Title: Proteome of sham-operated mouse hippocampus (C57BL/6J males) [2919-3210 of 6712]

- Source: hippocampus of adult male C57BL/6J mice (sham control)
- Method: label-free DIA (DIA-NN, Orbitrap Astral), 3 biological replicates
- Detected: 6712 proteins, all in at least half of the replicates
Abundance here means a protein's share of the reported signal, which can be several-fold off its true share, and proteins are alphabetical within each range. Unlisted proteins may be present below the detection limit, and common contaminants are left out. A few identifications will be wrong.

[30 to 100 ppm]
ABC-type oligopeptide transporter ABCB9 (Abcb9) [Q9JJ59]; Fatty acid CoA ligase Acsl3 (Acsl3) [Q9CZW4]; Acireductone dioxygenase (Adi1) [Q99JT9]; Ankyrin repeat domain 34A (Ankrd34a) [B2RW11]; Acidic leucine-rich nuclear phosphoprotein 32 family member B (Anp32b) [Q9EST5]; Apolipoprotein A-IV (Apoa4) [P06728]; Splicing regulator ARVCF (Arvcf) [P98203]; Breakpoint cluster region protein (Bcr) [Q6PAJ1]; Protein BRICK1 (Brk1) [Q91VR8]; Chromobox protein homolog 1 (Cbx1) [P83917]; Cell division cycle 5-like protein (Cdc5l) [Q6A068]; Chromodomain-helicase-DNA-binding protein 4 (Chd4) [Q6PDQ2]; Charged multivesicular body protein 7 (Chmp7) [Q8R1T1]; Calmin (Clmn) [Q8C5W0]; CCR4-NOT transcription complex subunit 2 (Cnot2) [Q8C5L3]; Copine-2 (Cpne2) [P59108]; Casein kinase I isoform delta (Csnk1d) [Q9DC28]; Cystathionine gamma-lyase (Cth) [Q8VCN5]; Cullin-4B (Cul4b) [A2A432]; RIKEN cDNA D430041D05 gene (D430041D05Rik) [A0A2R8VHF1]; DCN1-like protein 1 (Dcun1d1) [Q9QZ73]; Derlin-1 (Derl1) [Q99J56].
Dedicator of cytokinesis protein 9 (Dock9) [Q8BIK4]; Dynein light chain 1, cytoplasmic (Dynll1) [P63168]; Evolutionarily conserved signaling intermediate in Toll pathway, mitochondrial (Ecsit) [Q9QZH6]; EH domain-containing protein 4 (Ehd4) [Q9EQP2]; Eukaryotic translation initiation factor 3 subunit K (Eif3k) [Q9DBZ5]; Elongator complex protein 1 (Elp1) [Q7TT37]; ER membrane protein complex subunit 2 (Emc2) [Q9CRD2]; Tissue factor (F3) [P20352]; Fibroblast growth factor 1 (Fgf1) [P61148]; Peptidyl-prolyl cis-trans isomerase FKBP5 (Fkbp5) [Q64378]; Peptidyl-prolyl cis-trans isomerase FKBP8 (Fkbp8) [O35465]; Solute carrier family 35 member A4 (Gm58354) [A0AAQ4VMW9]; GON-4-like protein (Gon4l) [Q9DB00]; Maleylacetoacetate isomerase (Gstz1) [Q9WVL0]; Very-long-chain (3R)-3-hydroxyacyl-CoA dehydratase 2 (Hacd2) [Q9D3B1]; High mobility group protein HMG-I/HMG-Y (Hmga1) [P17095]; Isoamyl acetate-hydrolyzing esterase 1 homolog (Iah1) [Q9DB29]; Integral membrane protein 2C (Itm2c) [Q91VK4]; Katanin p60 ATPase-containing subunit A-like 1 (Katnal1) [Q8K0T4]; Voltage-gated potassium channel KCNC1 (Kcnc1) [P15388]; KH domain-containing, RNA-binding, signal transduction-associated protein 2 (Khdrbs2) [Q9WU01]; UPF0606 protein KIAA1549 (Kiaa1549) [Q68FD9].
Ragulator complex protein LAMTOR3 (Lamtor3) [O88653]; Lysophospholipase-like protein 1 (Lyplal1) [Q3UFF7]; Mesencephalic astrocyte-derived neurotrophic factor (Manf) [Q9CXI5]; MAP7 domain-containing protein 1 (Map7d1) [A2AJI0]; Large ribosomal subunit protein uL10m (Mrpl10) [Q3TBW2]; Large ribosomal subunit protein bL12m (Mrpl12) [Q9DB15]; Large ribosomal subunit protein mL38 (Mrpl38) [Q8K2M0]; Myotubularin-related protein 9 (Mtmr9) [Q9Z2D0]; N-alpha-acetyltransferase 10 (Naa10) [Q9QY36]; Nucleosome assembly protein 1-like 5 (Nap1l5) [Q9JJF0]; Nuclear cap-binding protein subunit 1 (Ncbp1) [Q3UYV9]; NPC intracellular cholesterol transporter 1 (Npc1) [O35604]; NAD(P)H dehydrogenase [quinone] 1 (Nqo1) [Q64669]; Nuclear receptor-binding protein 2 (Nrbp2) [Q91V36]; 7-methylguanosine phosphate-specific 5'-nucleotidase (Nt5c3b) [Q3UFY7]; ADP-ribose pyrophosphatase, mitochondrial (Nudt9) [Q8BVU5]; Inositol polyphosphate 5-phosphatase OCRL (Ocrl) [Q6NVF0]; Phosphofurin acidic cluster sorting protein 2 (Pacs2) [Q3V3Q7]; 6-phosphofructo-2-kinase/fructose-2,6-bisphosphatase 2 (Pfkfb2) [P70265]; Phosphatidylinositol 4-phosphate 5-kinase type-1 alpha (Pip5k1a) [P70182]; 1-phosphatidylinositol 4,5-bisphosphate phosphodiesterase beta-3 (Plcb3) [P51432]; 1-phosphatidylinositol 4,5-bisphosphate phosphodiesterase gamma-1 (Plcg1) [Q62077].
Protein O-linked-mannose beta-1,4-N-acetylglucosaminyltransferase 2 (Pomgnt2) [Q8BW41]; Peptidyl-prolyl cis-trans isomerase H (Ppih) [Q9D868]; Protein phosphatase 1 regulatory subunit 21 (Ppp1r21) [Q3TDD9]; Serine/threonine-protein phosphatase 2A 56 kDa regulatory subunit beta isoform (Ppp2r5b) [Q6PD28]; ribose-phosphate diphosphokinase (Prps1l1) [Q32M04]; Protein PRRC1 (Prrc1) [Q3UPH1]; Receptor-type tyrosine-protein phosphatase eta (Ptprj) [Q64455]; Pumilio homolog 1 (Pum1) [Q80U78]; Ras-related protein Rab-24 (Rab24) [P35290]; UV excision repair protein RAD23 homolog A (Rad23a) [P54726]; Ral GTPase-activating protein subunit beta (Ralgapb) [Q8BQZ4]; Protein RCC2 (Rcc2) [Q8BK67]; Replication factor C subunit 4 (Rfc4) [Q99J62]; Protein scribble homolog (Scrib) [Q80U72]; Protein SEC13 homolog (Sec13) [Q9D1M0]; Semaphorin-7A (Sema7a) [Q9QUR8]; Selenide, water dikinase 1 (Sephs1) [Q8BH69]; Splicing factor 3A subunit 1 (Sf3a1) [Q8K4Z5]; Sphingosine-1-phosphate lyase 1 (Sgpl1) [Q8R0X7]; Mitochondrial adenyl nucleotide antiporter SLC25A25 (Slc25a25) [A2ASZ8]; Sortilin-related receptor (Sorl1) [O88307]; Signal recognition particle subunit SRP54 (Srp54) [P14576].
Syntaxin-8 (Stx8) [O88983]; Synaptotagmin-5 (Syt5) [Q9R0N5]; Transgelin-2 (Tagln2) [Q9WVA4]; Threonine synthase-like 1 (Thnsl1) [Q8BH55]; Triokinase/FMN cyclase (Tkfc) [Q8VC30]; Novel acetylcholine receptor chaperone (Tmem35a) [Q9D328]; Thioredoxin-related transmembrane protein 1 (Tmx1) [Q8VBT0]; Transportin-3 (Tnpo3) [Q6P2B1]; Torsin-1A-interacting protein 1 (Tor1aip1) [Q921T2]; Tumor protein p63-regulated gene 1-like protein (Tprg1l) [Q9DBS2]; Trafficking protein particle complex subunit 10 (Trappc10) [Q3TLI0]; Tetraspanin-9 (Tspan9) [Q8BJU2]; Ubiquitin-associated domain-containing protein 1 (Ubac1) [Q8VDI7]; Ubiquinol-cytochrome c reductase complex assembly factor 2 (Uqcc2) [Q9CQY6]; Ubiquitin carboxyl-terminal hydrolase 10 (Usp10) [P52479]; von Willebrand factor A domain-containing protein 8 (Vwa8) [Q8CC88]; WD repeat and FYVE domain-containing protein 3 (Wdfy3) [Q6VNB8]; XK-related protein 4 (Xkr4) [Q5GH67]; Zinc finger and BTB domain containing 48 (Zbtb48) [A0A0A0MQG8]; Zinc finger FYVE domain-containing protein 1 (Zfyve1) [Q810J8].

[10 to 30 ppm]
Apoptotic chromatin condensation inducer in the nucleus (Acin1) [Q9JIX8]; 1-acyl-sn-glycerol-3-phosphate acyltransferase delta (Agpat4) [Q8K4X7]; Agrin (Agrn) [A2ASQ1]; AH receptor-interacting protein (Aip) [O08915]; Anaphase-promoting complex subunit 1 (Anapc1) [P53995]; Anaphase-promoting complex subunit 2 (Anapc2) [Q8BZQ7]; Ankyrin repeat and MYND domain-containing protein 2 (Ankmy2) [Q3TPE9]; Aminopeptidase N (Anpep) [P97449]; Amyloid-beta A4 precursor protein-binding family A member 2 (Apba2) [P98084]; MICOS complex subunit Mic27 (Apool) [Q78IK4]; DCC-interacting protein 13-beta (Appl2) [Q8K3G9]; Arfaptin-1 (Arfip1) [G5E8V9].
Rho GTPase-activating protein 23 (Arhgap23) [Q69ZH9]; Rho GTPase-activating protein 26 (Arhgap26) [Q6ZQ82]; Rho guanine nucleotide exchange factor 17 (Arhgef17) [Q80U35]; Arylsulfatase A (Arsa) [P50428]; Tether containing UBX domain for GLUT4 (Aspscr1) [Q8VBT9]; Autophagy-related protein 16-1 (Atg16l1) [Q8C0J2]; BCAS3 microtubule associated cell migration factor (Bcas3) [Q8CCN5]; B-cell lymphoma/leukemia 11B (Bcl11b) [Q99PV8]; BolA-like protein 1 (Bola1) [Q9D8S9]; Voltage-dependent P/Q-type calcium channel subunit alpha-1A (Cacna1a) [P97445]; Voltage-dependent L-type calcium channel subunit alpha-1C (Cacna1c) [Q01815]; Ceramide synthase 1 (Cers1) [P27545].
Charged multivesicular body protein 1B2 (Chmp1b2) [Q9CQD4]; Charged multivesicular body protein 2a (Chmp2a) [Q9DB34]; Citron Rho-interacting kinase (Cit) [P49025]; Claudin domain-containing protein 1 (Cldnd1) [Q9CQX5]; Chloride intracellular channel protein 6 (Clic6) [Q8BHB9]; Clustered mitochondria protein homolog (Cluh) [Q5SW19]; Cytochrome c oxidase subunit 7A2-like, mitochondrial (Cox7a2l) [Q61387]; Serine/threonine-protein phosphatase CPPED1 (Cpped1) [Q8BFS6]; C-terminal-binding protein 2 (Ctbp2) [P56546]; Copper homeostasis protein cutC homolog (Cutc) [Q9D8X1]; Cysteine-rich and transmembrane domain-containing protein 1 (Cystm1) [Q8K353]; Disheveled-associated activator of morphogenesis 1 (Daam1) [Q8BPM0].
Disheveled-associated activator of morphogenesis 2 (Daam2) [Q80U19]; Dystroglycan 1 (Dag1) [Q62165]; DDB1- and CUL4-associated factor 6 (Dcaf6) [Q9DC22]; Aromatic-L-amino-acid decarboxylase (Ddc) [O88533]; Diacylglycerol kinase eta (Dgkh) [D3YXJ0]; Dip2c protein (Dip2c) [B2RQ71]; DnaJ homolog subfamily A member 4 (Dnaja4) [Q9JMC3]; Dedicator of cytokinesis protein 7 (Dock7) [Q8R1A4]; Dipeptidyl peptidase 8 (Dpp8) [Q80YA7]; Probable E3 ubiquitin-protein ligase DTX3 (Dtx3) [Q80V91]; tRNA-dihydrouridine(47) synthase [NAD(P)(+)]-like (Dus3l) [Q91XI1]; Enhancer of mRNA-decapping protein 4 (Edc4) [Q3UJB9].
Eukaryotic translation initiation factor 1b (Eif1b) [Q9CXU9]; Epsin-3 (Epn3) [Q91W69]; ELKS/Rab6-interacting/CAST family member 1 (Erc1) [Q99MI1]; ERO1-like protein alpha (Ero1a) [Q8R180]; Ecotropic viral integration site 5 like (Evi5l) [H3BKQ3]; NADPH:adrenodoxin oxidoreductase, mitochondrial (Fdxr) [Q61578]; FK506-binding protein 15 (Fkbp15) [Q6P9Q6]; FK506-binding protein-like (Fkbpl) [O35450]; Protein farnesyltransferase/geranylgeranyltransferase type-1 subunit alpha (Fnta) [Q61239]; Guanylate-binding protein 7 (Gbp7) [Q91Z40]; 2-amino-3-ketobutyrate coenzyme A ligase, mitochondrial (Gcat) [O88986]; GDP-mannose 4,6 dehydratase (Gmds) [Q8K0C9].
Mannose-1-phosphate guanylyltransferase regulatory subunit alpha (Gmppa) [Q922H4]; Guanine nucleotide-binding protein G(olf) subunit alpha (Gnal) [Q8CGK7]; 5'-deoxynucleotidase HDDC2 (Hddc2) [Q3SXD3]; Protein Hook homolog 3 (Hook3) [Q8BUK6]; Heat shock 70 kDa protein 12B (Hspa12b) [Q9CZJ2]; Heat shock 70 kDa protein 13 (Hspa13) [Q8BM72]; Basement membrane-specific heparan sulfate proteoglycan core protein (Hspg2) [Q05793]; Immunoglobulin heavy constant gamma 3 (Ighg3) [A0A075B5P5]; Immunoglobulin superfamily member 11 (Igsf11) [P0C673]; Interleukin-1 receptor accessory protein (Il1rap) [Q61730]; Interleukin-6 receptor subunit beta (Il6st) [Q00560]; Integrin beta-2 (Itgb2) [P11835].
Integrin beta-8 (Itgb8) [Q0VBD0]; Inter-alpha-trypsin inhibitor heavy chain H2 (Itih2) [Q61703]; Dyslexia-associated protein KIAA0319-like protein (Kiaa0319l) [Q8K135]; Importin subunit alpha-3 (Kpna4) [O35343]; Keratin, type II cytoskeletal 8 (Krt8) [P11679]; Endoribonuclease LACTB2 (Lactb2) [Q99KR3]; Laminin subunit alpha-1 (Lama1) [P19137]; Laminin subunit alpha-2 (Lama2) [Q60675]; Leucine-rich repeat and fibronectin type-III domain-containing protein 5 (Lrfn5) [Q8BXA0]; U6 snRNA-associated Sm-like protein LSm2 (Lsm2) [O35900]; Alpha-mannosidase 2C1 (Man2c1) [Q91W89]; Dual specificity mitogen-activated protein kinase kinase 7 (Map2k7) [Q8CE90].
Mitogen-activated protein kinase 9 (Mapk9) [Q9WTU6]; Microtubule-associated serine/threonine-protein kinase 3 (Mast3) [Q3U214]; Cell surface glycoprotein MUC18 (Mcam) [Q8R2Y2]; Target of rapamycin complex subunit LST8 (Mlst8) [Q9DCJ1]; Methylthioribose-1-phosphate isomerase (Mri1) [Q9CQT1]; Large ribosomal subunit protein bL21m (Mrpl21) [Q9D1N9]; Large ribosomal subunit protein bL28m (Mrpl28) [Q9D1B9]; Large ribosomal subunit protein uL29m (Mrpl47) [Q8K2Y7]; Myotubularin-related protein 12 (Mtmr12) [Q80TA6]; MYG1 exonuclease (Myg1) [Q9JK81]; Nuclear receptor corepressor 1 (Ncor1) [Q60974]; Complex I intermediate-associated protein 30, mitochondrial (Ndufaf1) [Q9CWX2].
Nebulin (Neb) [A0A571BF46]; Neogenin (Neo1) [P97798]; Nucleolar and coiled-body phosphoprotein 1 (Nolc1) [E9Q5C9]; Nuclear protein localization protein 4 homolog (Nploc4) [P60670]; Cytosolic purine 5'-nucleotidase (Nt5c2) [Q3V1L4]; Nucleoporin Nup43 (Nup43) [P59235]; P2Y purinoceptor 12 (P2ry12) [Q9CPV9]; Prolyl 4-hydroxylase subunit alpha-1 (P4ha1) [Q60715]; Peroxisomal N(1)-acetyl-spermine/spermidine oxidase (Paox) [Q8C0L6]; Protein-L-isoaspartate O-methyltransferase domain-containing protein 1 (Pcmtd1) [P59913]; Pyruvate dehydrogenase phosphatase regulatory subunit, mitochondrial (Pdpr) [Q7TSQ8]; Pyridoxal-dependent decarboxylase domain-containing protein 1 (Pdxdc1) [Q99K01].
Plasmolipin (Pllp) [Q9DCU2]; Phospholipid phosphatase related 2 (Plppr2) [A0A087WQF0]; Phospholipid scramblase 3 (Plscr3) [Q9JIZ9]; Plexin-B2 (Plxnb2) [B2RXS4]; Polyribonucleotide nucleotidyltransferase 1, mitochondrial (Pnpt1) [Q8K1R3]; Serine/threonine-protein phosphatase 6 regulatory subunit 3 (Ppp6r3) [Q922D4]; Guanine nucleotide-exchange factor SEC12 (Preb) [Q9WUQ2]; 5'-AMP-activated protein kinase catalytic subunit alpha-1 (Prkaa1) [Q5EG47]; Pre-mRNA-processing factor 6 (Prpf6) [Q91YR7]; Phosphatidylserine synthase 2 (Ptdss2) [Q9Z1X2]; Ras-related protein Rab-2B (Rab2b) [P59279]; Ras-related protein Rab-31 (Rab31) [Q921E2].
Ras GTPase-activating protein 3 (Rasa3) [Q60790]; RAS protein activator like 2 (Rasal2) [D3YUS5]; Regulator of chromosome condensation (Rcc1) [Q8VE37]; Retinaldehyde-binding protein 1 (Rlbp1) [Q9Z275]; Roundabout homolog 1 (Robo1) [O89026]; RNA polymerase II-associated protein 3 (Rpap3) [Q9D706]; Ribosome-binding protein 1 (Rrbp1) [Q99PL5]; RNA polymerase-associated protein RTF1 homolog (Rtf1) [A2AQ19]; Rhotekin (Rtkn) [Q8C6B2]; RUN domain-containing protein 3A (Rundc3a) [O08576]; RUS family member 1 (Rusf1) [Q91W34]; Sphingosine 1-phosphate receptor 1 (S1pr1) [O08530].
Spliceosome associated factor 3, U4/U6 recycling protein (Sart3) [Q9JLI8]; Sec1 family domain-containing protein 1 (Scfd1) [Q8BRF7]; Secretogranin-2 (Scg2) [Q03517]; Signal peptidase complex catalytic subunit SEC11A (Sec11a) [Q9R0P6]; Alpha-1-antitrypsin 1-5 (Serpina1e) [Q00898]; Glia-derived nexin (Serpine2) [Q07235]; Seizure 6-like protein (Sez6l) [Q6P1D5]; Superkiller complex protein 3 (Skic3) [F8VPK0]; Mitochondrial coenzyme A transporter SLC25A42 (Slc25a42) [Q8R0Y8]; Sarcolemmal membrane-associated protein (Slmap) [Q3URD3]; Nonsense-mediated mRNA decay factor SMG8 (Smg8) [Q8VE18]; WD40 repeat-containing protein SMU1 (Smu1) [Q3UKJ7].
Vacuolar-sorting protein SNF8 (Snf8) [Q9CZ28]; Small nuclear ribonucleoprotein F (Snrpf) [P62307]; Beta-2-syntrophin (Sntb2) [Q61235]; SPRY domain-containing protein 4 (Spryd4) [Q91WK1]; SLIT-ROBO Rho GTPase-activating protein 1 (Srgap1) [Q91Z69]; Signal recognition particle subunit SRP72 (Srp72) [F8VQC1]; Stromal interaction molecule 1 (Stim1) [P70302]; Serine/threonine-protein kinase 4 (Stk4) [Q9JI11]; Syntaxin-16 (Stx16) [Q8BVI5]; SURP and G-patch domain-containing protein 2 (Sugp2) [Q8CH09]; FACT complex subunit SPT16 (Supt16h) [Q920B9]; ATP-dependent RNA helicase SUPV3L1, mitochondrial (Supv3l1) [Q80YD1].
Synaptic vesicle 2-related protein (Svop) [Q8BFT9]; Transforming acidic coiled-coil-containing protein 1 (Tacc1) [Q6Y685]; TBC1 domain family member 5 (Tbc1d5) [Q80XQ2]; THUMP domain-containing protein 1 (Thumpd1) [Q99J36]; Mitochondrial import inner membrane translocase subunit Tim8 A (Timm8a1) [Q9WVA2]; Tight junction protein 2 (Tjp2) [Q9Z0U1]; Transmembrane 9 superfamily member 2 (Tm9sf2) [P58021]; Transmembrane 9 superfamily member 3 (Tm9sf3) [Q9ET30]; Transmembrane and coiled-coil domains protein 1 (Tmcc1) [Q69ZZ6]; Tensin-1 (Tns1) [E9Q0S6]; TOM1-like protein 1 (Tom1l1) [Q923U0]; TNF receptor-associated factor 3 (Traf3) [Q60803].
Trafficking protein particle complex subunit 13 (Trappc13) [Q3TIR1]; Trafficking protein particle complex subunit 14 (Trappc14) [Q3UTZ3]; Trafficking protein particle complex subunit 2-like protein (Trappc2l) [Q9JME7]; Trafficking protein particle complex subunit 9 (Trappc9) [Q3U0M1]; Tripartite motif-containing protein 46 (Trim46) [Q7TNM2]; Tumor protein p53-inducible protein 11 (Trp53i11) [Q4QQM4]; Tuberin (Tsc2) [Q61037]; Ubiquitin-like modifier-activating enzyme 6 (Uba6) [Q8C7R4]; Ubiquitin-conjugating enzyme E2 R2 (Ube2r2) [Q6ZWZ2]; Ubiquitin-protein ligase E3C (Ube3c) [Q80U95]; Uridine-cytidine kinase-like 1 (Uckl1) [Q91YL3]; E3 UFM1-protein ligase 1 (Ufl1) [Q8CCJ3].
Vacuolar protein sorting-associated protein 4B (Vps4b) [P46467]; WD repeat-containing protein 91 (Wdr91) [Q7TMQ7]; DBIRD complex subunit ZNF326 (Znf326) [O88291]; Protein ZNRD2 (Znrd2) [P56873].